NOMO3 BOS complex subunit NOMO3, Homo sapiens

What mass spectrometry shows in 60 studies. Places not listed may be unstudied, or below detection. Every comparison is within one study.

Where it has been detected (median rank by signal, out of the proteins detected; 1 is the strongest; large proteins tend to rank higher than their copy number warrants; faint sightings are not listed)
iPSC-derived cardioids; #140 of 4600 (1 study)
hCMEC/D3 cells; #200 of 3200 (1 study)
urothelial tumor cells; #300 of 3700 (1 study)
LM2 cells; #440 of 7400 (1 study)
GSC456 glioblastoma stem cells; #480 of 7000 (1 study)
urothelial tumoroids; #380 of 3800 (1 study)
OMM2.3 cells; #370 of 3300 (1 study)
craniopharyngioma; #480 of 5300 (1 study)
MCF7-TR cells; #400 of 3100 (1 study)
foreskin fibroblasts; #620 of 7200 (1 study)
Ishikawa cells; #670 of 6800 (1 study)
embryoid bodies; #780 of 7200 (1 study)
HT-29 cells; #740 of 5200 (2 studies, 570 to 920)
meibomian gland carcinoma cells; #630 of 3800 (1 study)
iPSC-derived astrocytes (Homo sapiens with JC polyomavirus); #910 of 7600 (1 study)
dermal microvascular endothelial cells; #980 of 6700 (2 studies, 380 to 1600)
LN-229 cells; #670 of 2900 (1 study)
vertebral bone marrow; #350 of 760 (1 study)
SEM cells; #1200 of 8100 (1 study)
786-O cells; #540 of 1600 (1 study)
MOLT-4 cells; #980 of 5000 (1 study)
SeAx cells; #830 of 3500 (1 study)
pancreatic β-like cell spheroids; #710 of 2400 (1 study)
medulloblastoma; #1200 of 7200 (1 study)
RMG-1 cells; #750 of 2500 (1 study)
THP-1 cells (Homo sapiens with Mycobacterium marinum); #880 of 3100 (1 study)
QBI-293 cells; #1400 of 7000 (1 study)
Mast97 cells; #1600 of 8700 (1 study)
esophagus; #1400 of 6000 (1 study)
gingival fibroblasts (Homo sapiens with Human alphaherpesvirus 1); #1300 of 5200 (1 study)
MAST109 cells; #1800 of 8700 (1 study)
KCNR cells; #1800 of 8700 (1 study)
trophoblast stem cells; #1400 of 4400 (1 study)
mature monocyte-derived dendritic cells; #1400 of 3800 (1 study)
mature monocyte-derived dendritic cells (Homo sapiens with human herpesvirus 1); #1400 of 3800 (1 study)
monocyte-derived mature dendritic cells; #1400 of 3900 (1 study)
mature monocyte-derived dendritic cells (Homo sapiens with human herpesvirus 2); #1500 of 3800 (1 study)
monocyte-derived mature dendritic cells (Homo sapiens with Human alphaherpesvirus 2); #1500 of 3900 (1 study)
pancreatic cancer cell lines; #1400 of 3500 (1 study)
monocyte-derived mature dendritic cells (Homo sapiens with Human alphaherpesvirus 1); #1500 of 3900 (1 study)
Ramos cells; #1700 of 4300 (2 studies, 1600 to 1800)
colorectal cancer organoid cells; #1500 of 3000 (1 study)
hTERT-BJ-5ta fibroblasts; #1400 of 2300 (1 study)
neutrophils; #1800 of 2900 (1 study)
monocyte-derived macrophages; #2600 of 5100 (2 studies, 1300 to 3800)
kidney; #3000 of 6400 (1 study)
astrocytes; #3800 of 5600 (1 study)
IMR-90 cells; #4800 of 8500 (1 study)
proximal tubular epithelial cells; #4200 of 6400 (1 study)
Huh7 cells (Homo sapiens with MERS coronavirus); #4400 of 6900 (1 study)
N/TERT-1 keratinocytes; #4800 of 6900 (1 study)
BT-20 cells; #5600 of 8100 (1 study)

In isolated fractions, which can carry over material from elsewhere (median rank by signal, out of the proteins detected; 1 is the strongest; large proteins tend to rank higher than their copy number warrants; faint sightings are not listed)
HEK293T cells, SEC61b-positive ER membrane vesicles; #27 of 1700 (1 study)
HEK293T cells, REEP5-positive ER membrane vesicles; #100 of 3700 (1 study)
pancreatic cancer cell lines, nucleus; #140 of 2800 (1 study)
PC-3 cells, membranes; #200 of 4600 (1 study)
HEK293T cells, mitochondria; #270 of 2700 (1 study)
HEK293T cells, microsomes; #520 of 6400 (1 study)
HCT116 cells, nucleus; #660 of 2700 (1 study)
HEK293 cells, soluble fraction; #850 of 4300 (1 study)
angular gyrus, Sarkosyl-soluble fraction; #1100 of 4000 (1 study)

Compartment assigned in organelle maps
endoplasmic reticulum; Flp-In 293 cells

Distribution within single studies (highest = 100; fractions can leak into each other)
fractions of HEK293 cells: crude membranes 100, plasma membrane 35, whole 15, cytosol 5
fractions of HEK293T cells: REEP5-positive ER membrane vesicles 100, microsomes 15, whole 7
fractions of HEK293T cells: SEC61b-positive ER membrane vesicles 100, microsomes 17, whole 6

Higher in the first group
ancestral SARS-CoV-2 (7 days) vs UV-inactivated ancestral virus — human Calu-3 lung adenocarcinoma cells — 1.4x (n=3)
ancestral SARS-CoV-2 (7 days) vs not infected — human Calu-3 lung adenocarcinoma cells — 1.3x (n=3)
alpha variant SARS-CoV-2 (7 days) vs not infected — human Calu-3 lung adenocarcinoma cells — 1.4x (n=3)
STM METTL3 inhibitor vs DMSO — cultured human cells — 1.3x (n=4)
rosiglitazone vs solvent control — adipocytes differentiated in culture from stromal vascular fraction cells of human subcutaneous adipose tissue — 1.9x (n=7)

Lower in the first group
SARS-CoV-2 infection vs mock — primary human brain astrocytes cultured from healthy cortical tissue — 1.8x (n=3)
embryoid bodies vs iPSCs — embryoid bodies differentiated from human hi12 iPSCs vs human hi12 induced pluripotent stem cells — 1.3x (n=3)
25 µM mitragynine (24 h) vs DMSO vehicle — human HT-29 colorectal adenocarcinoma cells — 3x (n=5)
50 µM mitragynine (24 h) vs DMSO vehicle — human HT-29 colorectal adenocarcinoma cells — 2.2x (n=5)
day 8 vs day 0 of neuronal induction, 2D culture — human ReNcell neural stem cells differentiated into neurons — 1.6x (n=2)
DON vs untreated — human U1 promonocytic cells latently infected with HIV-1 — 1.3x (n=3)
prostratin vs untreated — human U937 promonocytic cells — 1.5x (n=3)

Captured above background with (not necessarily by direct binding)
wild-type GCase pull-down vs empty vector control — anti-FLAG pull-downs from human Flp-In T-REx HEK293 cells inducibly expressing V5-FLAG-tagged GCase or empty vector — 3.9x (n=2)
E326K GCase pull-down vs empty vector control — anti-FLAG pull-downs from human Flp-In T-REx HEK293 cells inducibly expressing V5-FLAG-tagged GCase or empty vector — 3.9x (n=2)
L444P GCase pull-down vs empty vector control — anti-FLAG pull-downs from human Flp-In T-REx HEK293 cells inducibly expressing V5-FLAG-tagged GCase or empty vector — 4x (n=2)

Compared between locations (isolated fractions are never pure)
plasma membrane vs crude membrane in HBMEC/ciB cells — Homo sapiens HBMEC/ciB cells — 1.8x lower (n=3)
plasma membrane vs crude membrane in hCMEC/D3 cells — Homo sapiens hCMEC/D3 cells — 1.6x lower (n=3)
microsomes vs cell lysate — human HEK293T cells expressing cleavable epitope-tagged REEP5 — 2.3x higher (n=3)
microsomes vs cell lysate — human HEK293T cells expressing cleavable epitope-tagged SEC61b — 2.3x higher (n=3)
RKO cells vs iPSCs — Homo sapiens — 1.6x lower (n=3)